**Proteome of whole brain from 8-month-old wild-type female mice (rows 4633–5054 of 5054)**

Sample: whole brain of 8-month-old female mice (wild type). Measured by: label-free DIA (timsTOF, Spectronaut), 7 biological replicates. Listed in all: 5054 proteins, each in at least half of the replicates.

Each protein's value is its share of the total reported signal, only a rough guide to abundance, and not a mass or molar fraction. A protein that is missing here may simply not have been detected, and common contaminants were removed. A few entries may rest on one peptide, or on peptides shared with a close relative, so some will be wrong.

| gene | protein | share (ppm) |
| --- | --- | --- |
| Hspa14 | Heat shock 70 kDa protein 14 | 5.5 |
| Rnf40 | E3 ubiquitin protein ligase | 5.5 |
| Znf428 | Zinc finger protein 428 | 5.5 |
| Tub | Tubby protein | 5.5 |
| Rps6ka4 | Ribosomal protein S6 kinase alpha-4 | 5.4 |
| Etnppl | Ethanolamine-phosphate phospho-lyase | 5.4 |
| Hbs1l | HBS1-like protein | 5.4 |
| Abhd17c | Alpha/beta hydrolase domain-containing protein 17C | 5.4 |
| Tatdn1 | Deoxyribonuclease TATDN1 | 5.4 |
| Nudt18 | 8-oxo-dGDP phosphatase NUDT18 | 5.4 |
| Mylk | Myosin light chain kinase, smooth muscle | 5.4 |
| Shd | SH2 domain-containing adapter protein D | 5.4 |
| Prrc2b | Protein PRRC2B | 5.4 |
| Arid1a | AT-rich interactive domain-containing protein 1A | 5.4 |
| Ppp1r8 | Nuclear inhibitor of protein phosphatase 1 | 5.4 |
| Mob1b/Mob1a | MOB kinase activator 1B | 5.4 |
| Itih2 | Inter-alpha-trypsin inhibitor heavy chain H2 | 5.4 |
| Mfge8 | Lactadherin | 5.4 |
| Lmcd1 | LIM and cysteine-rich domains protein 1 | 5.4 |
| Thumpd3 | tRNA (guanine(6)-N(2))-methyltransferase THUMP3 | 5.4 |
| Rpa1 | Replication protein A 70 kDa DNA-binding subunit | 5.4 |
| Arih2 | E3 ubiquitin-protein ligase ARIH2 | 5.4 |
| Commd1 | COMM domain-containing protein 1 | 5.3 |
| Tbr1 | T-box brain protein 1 | 5.3 |
| Larp7 | La-related protein 7 | 5.3 |
| Lrrc8b | Volume-regulated anion channel subunit LRRC8B | 5.3 |
| Mtif2 | Translation initiation factor IF-2, mitochondrial | 5.3 |
| Tgfbrap1 | Transforming growth factor-beta receptor-associated protein 1 | 5.3 |
| Gabra3 | Gamma-aminobutyric acid receptor subunit alpha-3 | 5.3 |
| Gdpd5 | Glycerophosphodiester phosphodiesterase domain-containing protein 5 | 5.3 |
| Arl6ip1 | ADP-ribosylation factor-like protein 6-interacting protein 1 | 5.3 |
| Rmdn2 | Regulator of microtubule dynamics protein 2 | 5.3 |
| Bad | Bcl2-associated agonist of cell death | 5.3 |
| Rundc3b | RUN domain-containing protein 3B | 5.3 |
| Cfh | Complement factor H | 5.3 |
| Ankrd50 | Ankyrin repeat domain 50 | 5.2 |
| Mrps26 | Small ribosomal subunit protein mS26 | 5.2 |
| Itga3 | Integrin alpha-3 | 5.2 |
| Mrpl44 | Large ribosomal subunit protein mL44 | 5.2 |
| Itgb5 | Integrin beta-5 | 5.2 |
| Pald1 | Paladin | 5.2 |
| Cdk5r2 | Cyclin-dependent kinase 5 activator 2 | 5.2 |
| Fez1 | Fasciculation and elongation protein zeta-1 | 5.2 |
| Pds5a | Sister chromatid cohesion protein PDS5 homolog A | 5.1 |
| Plekha1 | Pleckstrin homology domain-containing family A member 1 | 5.1 |
| Cdc37l1 | Hsp90 co-chaperone Cdc37-like 1 | 5.1 |
| Nfyc | Nuclear transcription factor Y subunit gamma | 5.1 |
| Nap1l5 | Nucleosome assembly protein 1-like 5 | 5.1 |
| Tfb1m | Dimethyladenosine transferase 1, mitochondrial | 5.1 |
| Aktip | AKT-interacting protein | 5.1 |
| Capn7 | Calpain-7 | 5.1 |
| Cyp2j9 | Cytochrome P450 CYP2J9 | 5.1 |
| Alg1 | Chitobiosyldiphosphodolichol beta-mannosyltransferase | 5.1 |
| Insr | Insulin receptor | 5.1 |
| Osbpl3 | Oxysterol-binding protein | 5.1 |
| Mgrn1 | E3 ubiquitin-protein ligase MGRN1 | 5.1 |
| Rnf34 | E3 ubiquitin-protein ligase RNF34 | 5.1 |
| Cacna1c | Voltage-dependent L-type calcium channel subunit alpha | 5.1 |
| Grb14 | Growth factor receptor-bound protein 14 | 5.1 |
| Mettl3 | N(6)-adenosine-methyltransferase catalytic subunit METTL3 | 5.1 |
| Sgpl1 | Sphingosine-1-phosphate lyase 1 | 5.1 |
| Rab28 | Ras-related protein Rab-28 | 5 |
| Fam20b | Glycosaminoglycan xylosylkinase | 5 |
| Rbbp5 | Retinoblastoma-binding protein 5 | 5 |
| Pla2g6 | 85/88 kDa calcium-independent phospholipase A2 | 5 |
| Mbnl2 | Muscleblind-like protein 2 | 5 |
| Dapk3 | Death-associated protein kinase 3 | 5 |
| Commd8 | COMM domain-containing protein 8 | 5 |
| Ltn1 | E3 ubiquitin-protein ligase listerin | 5 |
| Nars2 | Asparaginyl-tRNA synthetase | 4.9 |
| Hdgfl2 | Hepatoma-derived growth factor-related protein 2 | 4.9 |
| Ankrd13a | Ankyrin repeat domain-containing protein 13A | 4.9 |
| Lrrc75a | Leucine-rich repeat-containing protein 75A | 4.9 |
| Elfn1 | Protein ELFN1 | 4.9 |
| Arsg | Arylsulfatase G | 4.9 |
| Cdr2l | Cerebellar degeneration-related protein 2-like | 4.9 |
| Tmed2 | Transmembrane emp24 domain-containing protein 2 | 4.9 |
| Phip | PH-interacting protein | 4.9 |
| Crip1 | Cysteine-rich protein 1 | 4.9 |
| Txndc15 | Thioredoxin domain-containing protein 15 | 4.9 |
| Dis3 | Exosome complex exonuclease RRP44 | 4.9 |
| Rpe | Ribulose-phosphate 3-epimerase | 4.8 |
| Ctr9 | RNA polymerase-associated protein CTR9 homolog | 4.8 |
| Actmap | Actin maturation protease | 4.8 |
| Bace1 | Beta-secretase 1 | 4.8 |
| Tubg1 | Tubulin gamma-1 chain | 4.8 |
| Agtpbp1 | Cytosolic carboxypeptidase 1 | 4.8 |
| Ankle2 | Ankyrin repeat and LEM domain-containing protein 2 | 4.8 |
| Armh3 | Armadillo-like helical domain-containing protein 3 | 4.8 |
| Atp1a4 | Sodium/potassium-transporting ATPase subunit alpha-4 | 4.8 |
| Stambpl1 | AMSH-like protease | 4.8 |
| Gprasp2 | G-protein coupled receptor-associated sorting protein 2 | 4.8 |
| Fbxo21 | F-box only protein 21 | 4.8 |
| Cnpy4 | Protein canopy homolog 4 | 4.8 |
| Zc3h15 | Zinc finger CCCH domain-containing protein 15 | 4.8 |
| Cog1 | Conserved oligomeric Golgi complex subunit 1 | 4.8 |
| Lima1 | LIM domain and actin-binding protein 1 | 4.7 |
| Saal1 | Protein SAAL1 | 4.7 |
| Mcf2l | Guanine nucleotide exchange factor DBS | 4.7 |
| Rnf170 | E3 ubiquitin-protein ligase RNF170 | 4.7 |
| Hmgn5 | High mobility group nucleosome-binding domain-containing protein 5 | 4.7 |
| Nup43 | Nucleoporin Nup43 | 4.7 |
| Tmem109 | Voltage-gated monoatomic cation channel TMEM109 | 4.7 |
| Polr2c | DNA-directed RNA polymerase II subunit RPB3 | 4.7 |
| Rps6kc1 | Ribosomal protein S6 kinase delta-1 | 4.7 |
| Ano10 | Anoctamin-10 | 4.7 |
| Rnf13 | E3 ubiquitin-protein ligase RNF13 | 4.7 |
| Dennd5b | DENN domain-containing protein 5B | 4.7 |
| Sorbs3 | Sorbs3 protein | 4.7 |
| Tfip11 | Tuftelin-interacting protein 11 | 4.7 |
| Gjc3 | Gap junction gamma-3 protein | 4.7 |
| Elapor2 | Endosome/lysosome-associated apoptosis and autophagy regulator family member 2 | 4.7 |
| Phf5a | PHD finger-like domain-containing protein 5A | 4.7 |
| Ppp1r11 | E3 ubiquitin-protein ligase PPP1R11 | 4.7 |
| Ighg2c | Immunoglobulin heavy constant gamma 2C | 4.6 |
| Dgkd | Diacylglycerol kinase delta | 4.6 |
| Irf2bp2 | Interferon regulatory factor 2-binding protein 2 | 4.6 |
| Parvb | Beta-parvin | 4.6 |
| Frmd4a | FERM domain-containing protein 4A | 4.6 |
| Exd2 | Exonuclease 3'-5' domain-containing protein 2 | 4.6 |
| Pex11b | Peroxisomal membrane protein 11B | 4.6 |
| Pkn1 | Serine/threonine-protein kinase N1 | 4.6 |
| Pi4kb | Phosphatidylinositol 4-kinase beta | 4.6 |
| Sra1 | Steroid receptor RNA activator 1 | 4.6 |
| Ciao3 | Cytosolic iron-sulfur assembly component 3 | 4.6 |
| Alg5 | Dolichyl-phosphate beta-glucosyltransferase | 4.6 |
| Pld2 | Phospholipase D2 | 4.6 |
| Srpk1 | SRSF protein kinase 1 | 4.6 |
| Ndc1 | Nucleoporin NDC1 | 4.6 |
| Sipa1l2 | Signal-induced proliferation-associated 1-like protein 2 | 4.6 |
| Rint1 | RAD50-interacting protein 1 | 4.6 |
| Mrps18b | Small ribosomal subunit protein mS40 | 4.6 |
| Aass | Alpha-aminoadipic semialdehyde synthase, mitochondrial | 4.5 |
| Cav2 | Caveolin-2 | 4.5 |
| Pum2 | Pumilio homolog 2 | 4.5 |
| Sdf4 | 45 kDa calcium-binding protein | 4.5 |
| Xkr4 | XK-related protein 4 | 4.5 |
| Cmc2 | COX assembly mitochondrial protein 2 homolog | 4.5 |
| Bnip3 | BCL2/adenovirus E1B 19 kDa protein-interacting protein 3 | 4.5 |
| Mrps24 | Small ribosomal subunit protein uS3m | 4.5 |
| Myo9a | Unconventional myosin-IXa | 4.5 |
| Timmdc1 | Complex I assembly factor TIMMDC1, mitochondrial | 4.5 |
| Actl6a | Actin-like protein 6A | 4.5 |
| Itih1 | Inter-alpha-trypsin inhibitor heavy chain H1 | 4.5 |
| Cracd | Capping protein-inhibiting regulator of actin dynamics | 4.5 |
| Ano8 | Anoctamin-8 | 4.5 |
| Pcdhb9 | Protocadherin beta 9 | 4.5 |
| Hexim1 | Protein HEXIM1 | 4.5 |
| Rraga | Ras-related GTP-binding protein A | 4.5 |
| Peak1 | Inactive tyrosine-protein kinase PEAK1 | 4.4 |
| Igkc | Immunoglobulin kappa constant | 4.4 |
| Tmem214 | Transmembrane protein 214 | 4.4 |
| Lmf2 | Lipase maturation factor 2 | 4.4 |
| Neto2 | Neuropilin and tolloid-like protein 2 | 4.4 |
| Cpne8 | Copine-8 | 4.4 |
| Tex2 | Testis-expressed protein 2 | 4.4 |
| Mrpl2 | Large ribosomal subunit protein uL2m | 4.4 |
| Aoc3 | Amine oxidase [copper-containing] 3 | 4.4 |
| Mtus2 | Microtubule-associated tumor suppressor candidate 2 homolog | 4.4 |
| Swap70 | Switch-associated protein 70 | 4.4 |
| Cdh8 | Cadherin-8 | 4.4 |
| Slc35a4 | Probable UDP-sugar transporter protein SLC35A4 | 4.4 |
| Pcna | Proliferating cell nuclear antigen | 4.4 |
| Steap3 | Metalloreductase STEAP3 | 4.4 |
| Pld1 | Phospholipase D1 | 4.3 |
| Timp2 | Metalloproteinase inhibitor 2 | 4.3 |
| Gpc6 | Glypican-6 | 4.3 |
| Flrt3 | Leucine-rich repeat transmembrane protein FLRT3 | 4.3 |
| Tnfrsf21 | Tumor necrosis factor receptor superfamily member 21 | 4.3 |
| Rpap3 | RNA polymerase II-associated protein 3 | 4.3 |
| Slc25a36 | Solute carrier family 25 member 36 | 4.3 |
| Rgs9 | Regulator of G-protein signaling 9 | 4.3 |
| Dnmt1 | DNA (cytosine-5)-methyltransferase 1 | 4.3 |
| Odr4 | Protein odr-4 homolog | 4.2 |
| Unc119b | Protein unc-119 homolog B | 4.2 |
| Kiaa0319l | Dyslexia-associated protein KIAA0319-like protein | 4.2 |
| Sigmar1 | Sigma non-opioid intracellular receptor 1 | 4.2 |
| Lrrc4c | Leucine-rich repeat-containing protein 4C | 4.2 |
| Eif2b1 | Translation initiation factor eIF2B subunit alpha | 4.2 |
| Itch | E3 ubiquitin-protein ligase Itchy | 4.2 |
| Pcsk1 | Neuroendocrine convertase 1 | 4.2 |
| Vezt | Vezatin | 4.2 |
| Pbx1 | Pre-B-cell leukemia transcription factor 1 | 4.2 |
| Ankrd17 | Ankyrin repeat domain-containing protein 17 | 4.2 |
| Fer | Tyrosine-protein kinase Fer | 4.1 |
| Epg5 | Ectopic P granules protein 5 homolog | 4.1 |
| Daglb | Diacylglycerol lipase-beta | 4.1 |
| Igf2r | Cation-independent mannose-6-phosphate receptor | 4.1 |
| Fam98c | Family with sequence similarity 98, member C | 4.1 |
| Cstf2t | Cleavage stimulation factor subunit 2 tau variant | 4.1 |
| Ppp1r17 | Protein phosphatase 1 regulatory subunit 17 | 4.1 |
| Unc119 | Protein unc-119 homolog A | 4.1 |
| Jam2 | Junctional adhesion molecule B | 4.1 |
| Rad21 | Double-strand-break repair protein rad21 homolog | 4.1 |
| Ubxn4 | UBX domain-containing protein 4 | 4.1 |
| Hsd11b1 | 11-beta-hydroxysteroid dehydrogenase 1 | 4 |
| Snx9 | Sorting nexin-9 | 4 |
| Anapc2 | Anaphase-promoting complex subunit 2 | 4 |
| Gtpbp8 | GTP-binding protein 8 | 4 |
| Smpd4 | Sphingomyelin phosphodiesterase 4 | 4 |
| Cradd | Death domain-containing protein CRADD | 4 |
| Dpf2 | Zinc finger protein ubi-d4 | 4 |
| Osgep | tRNA N6-adenosine threonylcarbamoyltransferase | 4 |
| Lgals3bp | Galectin-3-binding protein | 4 |
| Taf15 | TATA-box-binding protein-associated factor 15 | 4 |
| Ntaq1 | Protein N-terminal glutamine amidohydrolase | 4 |
| Rbm22 | Pre-mRNA-splicing factor RBM22 | 4 |
| Glrx2 | Glutaredoxin-2, mitochondrial | 4 |
| Mfn1 | Mitofusin-1 | 3.9 |
| Gfra2 | GDNF family receptor alpha-2 | 3.9 |
| Tnrc6b | Trinucleotide repeat-containing gene 6B protein | 3.9 |
| Upf3b | UPF3 regulator of nonsense transcripts homolog B (yeast) | 3.9 |
| Lrrn1 | Leucine-rich repeat neuronal protein 1 | 3.9 |
| Stau1 | Double-stranded RNA-binding protein Staufen homolog 1 | 3.9 |
| Rictor | Rapamycin-insensitive companion of mTOR | 3.9 |
| Ube2g1 | Ubiquitin-conjugating enzyme E2 G1 | 3.9 |
| Nup85 | Nuclear pore complex protein Nup85 | 3.9 |
| Tsc22d2 | TSC22 domain family protein 2 | 3.8 |
| Q8K207 | Uncharacterized protein C1orf21 homolog | 3.8 |
| AW551984 | Expressed sequence AW551984 | 3.8 |
| Ldah | Lipid droplet-associated hydrolase | 3.8 |
| Ybx1 | Y-box-binding protein 1 | 3.8 |
| Akap1 | A-kinase anchor protein 1, mitochondrial | 3.8 |
| Mapkapk2 | MAP kinase-activated protein kinase 2 | 3.8 |
| Stn1 | CST complex subunit STN1 | 3.8 |
| Gprasp1 | G-protein coupled receptor-associated sorting protein 1 | 3.8 |
| Mthfd2l | Bifunctional methylenetetrahydrofolate dehydrogenase/cyclohydrolase 2, mitochondrial | 3.8 |
| Ppp1r37 | Protein phosphatase 1 regulatory subunit 37 | 3.8 |
| Brd4 | Bromodomain-containing protein 4 | 3.8 |
| Phactr2 | Phosphatase and actin regulator | 3.7 |
| Plekho2 | Pleckstrin homology domain-containing family O member 2 | 3.7 |
| Noct | Nocturnin | 3.7 |
| Pank2 | Pantothenate kinase 2, mitochondrial | 3.7 |
| Ovca2 | Esterase OVCA2 | 3.7 |
| Fam184a | Family with sequence similarity 184, member A | 3.7 |
| F2 | Prothrombin | 3.7 |
| Sin3a | Paired amphipathic helix protein Sin3a | 3.7 |
| Akap8 | A-kinase anchor protein 8 | 3.7 |
| Gsg1l | Germ cell-specific gene 1-like protein | 3.7 |
| Entpd3 | Ectonucleoside triphosphate diphosphohydrolase 3 | 3.7 |
| Akap8l | A-kinase anchor protein 8-like | 3.6 |
| Alkbh7 | Alpha-ketoglutarate-dependent dioxygenase alkB homolog 7, mitochondrial | 3.6 |
| Pdyn | Alpha-neoendorphin | 3.6 |
| Cpsf3 | Cleavage and polyadenylation specificity factor subunit 3 | 3.6 |
| F13a1 | Coagulation factor XIII A chain | 3.6 |
| Dtnb | Dystrobrevin beta | 3.6 |
| Rtkn | Rhotekin | 3.6 |
| Ece1 | Endothelin-converting enzyme 1 | 3.6 |
| Fchsd2 | F-BAR and double SH3 domains protein 2 | 3.6 |
| Acot8 | Acyl-coenzyme A thioesterase 8 | 3.6 |
| Glmn | Glomulin | 3.6 |
| Prkg1 | cGMP-dependent protein kinase 1 | 3.6 |
| Polr2e | DNA-directed RNA polymerases I, II, and III subunit RPABC1 | 3.6 |
| Wbp11 | WW domain-binding protein 11 | 3.6 |
| Ppil4 | Peptidyl-prolyl cis-trans isomerase-like 4 | 3.6 |
| Robo1 | Roundabout homolog 1 | 3.5 |
| Grm8 | Metabotropic glutamate receptor 8 | 3.5 |
| Cnot2 | CCR4-NOT transcription complex subunit 2 | 3.5 |
| Cdc40 | Pre-mRNA-processing factor 17 | 3.5 |
| Champ1 | Chromosome alignment-maintaining phosphoprotein 1 | 3.5 |
| Dnajc2 | DnaJ homolog subfamily C member 2 | 3.5 |
| Cwc27 | Spliceosome-associated protein CWC27 homolog | 3.5 |
| Faim | Fas apoptotic inhibitory molecule 1 | 3.5 |
| Mrps2 | Small ribosomal subunit protein uS2m | 3.5 |
| Gosr1 | Golgi SNAP receptor complex member 1 | 3.5 |
| Ctdp1 | RNA polymerase II subunit A C-terminal domain phosphatase | 3.5 |
| Otud4 | OTU domain-containing protein 4 | 3.5 |
| Cog4 | Conserved oligomeric Golgi complex subunit 4 | 3.5 |
| Tmem94 | Transmembrane protein 94 | 3.5 |
| Ppp4r2 | Serine/threonine-protein phosphatase 4 regulatory subunit 2 | 3.5 |
| Sorcs1 | VPS10 domain-containing receptor SorCS1 | 3.5 |
| Synpo2 | Synaptopodin-2 | 3.5 |
| Ipo13 | Importin-13 | 3.4 |
| Vtn | Vitronectin | 3.4 |
| Des | Desmin | 3.4 |
| Tmcc3 | Transmembrane and coiled-coil domain protein 3 | 3.4 |
| Ubac1 | Ubiquitin-associated domain-containing protein 1 | 3.4 |
| Mpdu1 | Mannose-P-dolichol utilization defect 1 protein | 3.4 |
| Kif21b | Kinesin-like protein KIF21B | 3.4 |
| Mib1 | E3 ubiquitin-protein ligase MIB1 | 3.4 |
| Mtm1 | Myotubularin | 3.4 |
| Itgam | Integrin alpha-M | 3.4 |
| Plekhf1 | Pleckstrin homology domain-containing family F member 1 | 3.3 |
| Tmem106b | Transmembrane protein 106B | 3.3 |
| Vrk1 | Serine/threonine-protein kinase VRK1 | 3.3 |
| Tmem229a | Transmembrane protein 229A | 3.3 |
| Pde8a | High affinity cAMP-specific and IBMX-insensitive 3',5'-cyclic phosphodiesterase 8A | 3.3 |
| Osbpl7 | Oxysterol-binding protein | 3.3 |
| Sbno1 | Protein strawberry notch homolog 1 | 3.3 |
| Ss18l1 | Calcium-responsive transactivator | 3.3 |
| Ctu2 | Cytoplasmic tRNA 2-thiolation protein 2 | 3.3 |
| Cybc1 | Cytochrome b-245 chaperone 1 | 3.3 |
| Klc4 | Kinesin light chain 4 | 3.2 |
| Elac2 | Zinc phosphodiesterase ELAC protein 2 | 3.2 |
| Sec61a2 | Protein transport protein Sec61 subunit alpha isoform 2 | 3.2 |
| Dhrs13 | Dehydrogenase/reductase SDR family member 13 | 3.2 |
| Celf6 | CUGBP Elav-like family member 6 | 3.2 |
| Xpo6 | Exportin-6 | 3.2 |
| Adnp | Activity-dependent neuroprotector homeobox protein | 3.2 |
| Cntn6 | Contactin-6 | 3.1 |
| Garem1 | GRB2-associated and regulator of MAPK protein | 3.1 |
| Tubal3 | Tubulin alpha chain-like 3 | 3.1 |
| Zfyve9 | Zinc finger FYVE domain-containing protein | 3.1 |
| Las1l | Ribosomal biogenesis protein LAS1L | 3.1 |
| Kcnj9 | G protein-activated inward rectifier potassium channel 3 | 3.1 |
| Fryl | FRY-like transcription coactivator | 3.1 |
| Neto1 | Neuropilin and tolloid-like protein 1 | 3.1 |
| Arid1b | AT-rich interactive domain-containing protein 1B | 3.1 |
| Tdrd7 | Tudor domain-containing protein 7 | 3.1 |
| Cdk11b | Cyclin-dependent kinase 11B | 3.1 |
| Rprd2 | Regulation of nuclear pre-mRNA domain-containing protein 2 | 3 |
| Plxdc2 | Plexin domain-containing protein 2 | 3 |
| Itfg2 | KICSTOR complex protein ITFG2 | 3 |
| Zc3h14 | Zinc finger CCCH domain-containing protein 14 | 3 |
| Ptprr | Receptor-type tyrosine-protein phosphatase R | 3 |
| Nectin3 | Nectin-3 | 3 |
| Hsd17b7 | 3-keto-steroid reductase/17-beta-hydroxysteroid dehydrogenase 7 | 3 |
| Fat2 | Protocadherin Fat 2 | 3 |
| Arnt2 | Aryl hydrocarbon receptor nuclear translocator 2 | 3 |
| Trmu | Mitochondrial tRNA-specific 2-thiouridylase 1 | 2.9 |
| Arhgef25 | Rho guanine nucleotide exchange factor 25 | 2.9 |
| Galc | Galactocerebrosidase | 2.9 |
| Dync2h1 | Cytoplasmic dynein 2 heavy chain 1 | 2.9 |
| Cdh20 | Cadherin-20 | 2.9 |
| Lrrc8d | Volume-regulated anion channel subunit LRRC8D | 2.9 |
| Gjc2 | Gap junction gamma-2 protein | 2.9 |
| Zfand2b | AN1-type zinc finger protein 2B | 2.9 |
| Acad11 | Acyl-CoA dehydrogenase family member 11 | 2.8 |
| Cdc42ep2 | Cdc42 effector protein 2 | 2.8 |
| Eepd1 | Endonuclease/exonuclease/phosphatase family domain-containing protein 1 | 2.8 |
| Ferry3 | FERRY endosomal RAB5 effector complex subunit 3 | 2.8 |
| Ikbkb | Inhibitor of nuclear factor kappa-B kinase subunit beta | 2.8 |
| Znf330 | Zinc finger protein 330 | 2.8 |
| Ahctf1 | Protein ELYS | 2.7 |
| Trmt10c | tRNA methyltransferase 10 homolog C | 2.7 |
| Dynlt1 | Dynein light chain Tctex-type 1 | 2.7 |
| Abca1 | Phospholipid-transporting ATPase ABCA1 | 2.7 |
| Ago3 | Protein argonaute-3 | 2.7 |
| Wdr12 | Ribosome biogenesis protein WDR12 | 2.7 |
| Sgsm2 | Small G protein signaling modulator 2 | 2.7 |
| Scaper | S phase cyclin A-associated protein in the ER | 2.7 |
| Bccip | BRCA2 and CDKN1A-interacting protein | 2.6 |
| Mtmr10 | Myotubularin-related protein 10 | 2.6 |
| Srsf9 | Serine/arginine-rich splicing factor 9 | 2.6 |
| Adck5 | Uncharacterized aarF domain-containing protein kinase 5 | 2.6 |
| Ep300 | Histone acetyltransferase p300 | 2.6 |
| Cep97 | Centrosomal protein of 97 kDa | 2.5 |
| Abca7 | ATP-binding cassette sub-family A member 7 | 2.5 |
| Igf1r | Insulin-like growth factor 1 receptor | 2.5 |
| Gab2 | GRB2-associated-binding protein 2 | 2.5 |
| Folr1 | Folate receptor alpha | 2.5 |
| Atg2a | Autophagy-related protein 2 homolog A | 2.5 |
| Dop1a | Protein DOP1A | 2.5 |
| Myl4 | Myosin light chain 4 | 2.5 |
| Acap3 | ArfGAP with coiled-coil, ankyrin repeat and PH domains 3 | 2.4 |
| Exosc7 | Exosome complex exonuclease RRP42 | 2.4 |
| Egln1 | Egl nine homolog 1 | 2.4 |
| Psmg1 | Proteasome assembly chaperone 1 | 2.4 |
| Ipo8 | Importin-8 | 2.4 |
| Cnot4 | CCR4-NOT transcription complex subunit 4 | 2.4 |
| Caskin2 | Caskin-2 | 2.4 |
| Ajap1 | Adherens junction-associated protein 1 | 2.4 |
| Rsf1 | Remodeling and spacing factor 1 | 2.4 |
| Pter | N-acetyltaurine hydrolase | 2.4 |
| Krt18 | Keratin, type I cytoskeletal 18 | 2.3 |
| Rasa2 | Ras GTPase-activating protein 2 | 2.3 |
| Maea | E3 ubiquitin-protein transferase MAEA | 2.3 |
| Dhrs11 | Dehydrogenase/reductase SDR family member 11 | 2.3 |
| Nup37 | Nucleoporin Nup37 | 2.3 |
| Stag2 | Cohesin subunit SA-2 | 2.3 |
| Pygl | Glycogen phosphorylase, liver form | 2.3 |
| Sympk | Symplekin | 2.3 |
| Tmem143 | Transmembrane protein 143 | 2.2 |
| Mcmbp | Mini-chromosome maintenance complex-binding protein | 2.2 |
| Dapk1 | Death-associated protein kinase 1 | 2.2 |
| Nrip3 | Nuclear receptor-interacting protein 3 | 2.2 |
| Dmap1 | DNA methyltransferase 1-associated protein 1 | 2.2 |
| Zmat2 | Zinc finger matrin-type protein 2 | 2.1 |
| Cpeb4 | Cytoplasmic polyadenylation element-binding protein 4 | 2.1 |
| Depdc5 | GATOR1 complex protein DEPDC5 | 2.1 |
| Cdc26 | Anaphase-promoting complex subunit CDC26 | 2.1 |
| Polr2h | DNA-directed RNA polymerases I, II, and III subunit RPABC3 | 2.1 |
| Pja2 | E3 ubiquitin-protein ligase Praja-2 | 2.1 |
| Csnk1g2 | Casein kinase I isoform gamma-2 | 2 |
| Lrfn5 | Leucine-rich repeat and fibronectin type-III domain-containing protein 5 | 2 |
| Abcc4 | ATP-binding cassette sub-family C member 4 | 2 |
| Gas2 | Growth arrest-specific protein 2 | 2 |
| Gorasp1 | Golgi reassembly-stacking protein 1 | 2 |
| Rnf114 | E3 ubiquitin-protein ligase RNF114 | 2 |
| Unk | RING finger protein unkempt homolog | 2 |
| Rbm26 | RNA-binding protein 26 | 2 |
| Usp13 | Ubiquitin carboxyl-terminal hydrolase 13 | 2 |
| Usp30 | Ubiquitin carboxyl-terminal hydrolase 30 | 1.9 |
| Polr2d | DNA-directed RNA polymerase II subunit RPB4 | 1.9 |
| Aar2 | Protein AAR2 homolog | 1.8 |
| Pex6 | Peroxisomal ATPase PEX6 | 1.8 |
| Fermt3 | Fermitin family homolog 3 | 1.8 |
| Vps9d1 | VPS9 domain-containing protein 1 | 1.8 |
| Mtmr3 | Phosphatidylinositol-3,5-bisphosphate 3-phosphatase MTMR3 | 1.8 |
| Nek4 | Serine/threonine-protein kinase Nek4 | 1.7 |
| Ankh | Mineralization regulator ANKH | 1.7 |
| Csmd1 | CUB and sushi domain-containing protein 1 | 1.7 |
| Slc39a7 | Zinc transporter SLC39A7 | 1.7 |
| Cdh9 | Cadherin-9 | 1.6 |
| P4ha1 | Prolyl 4-hydroxylase subunit alpha-1 | 1.6 |
| Papss2 | Bifunctional 3'-phosphoadenosine 5'-phosphosulfate synthase 2 | 1.6 |
| Dcp1a | mRNA-decapping enzyme 1A | 1.6 |
| Szt2 | KICSTOR complex protein SZT2 | 1.6 |
| Wdr59 | GATOR2 complex protein WDR59 | 1.6 |
| Smg8 | Nonsense-mediated mRNA decay factor SMG8 | 1.5 |
| Lrrtm2 | Leucine-rich repeat transmembrane neuronal protein 2 | 1.5 |
| Cep41 | Centrosomal protein of 41 kDa | 1.5 |
| Nat10 | RNA cytidine acetyltransferase | 1.5 |
| Scamp2 | Secretory carrier-associated membrane protein 2 | 1.4 |
| Ascc2 | Activating signal cointegrator 1 complex subunit 2 | 1.4 |
| Golga1 | Golgin subfamily A member 1 | 1.4 |
| Dtd2 | D-aminoacyl-tRNA deacylase 2 | 1.4 |
| Ift74 | Intraflagellar transport protein 74 homolog | 1.3 |
| Cntnap5a | Contactin-associated protein like 5-1 | 1.3 |
| Plekhm2 | Pleckstrin homology domain-containing family M member 2 | 1.2 |
| Dennd4a | DENN/MADD domain-containing 4A | 1.1 |
| Arf2 | ADP-ribosylation factor 2 | 1 |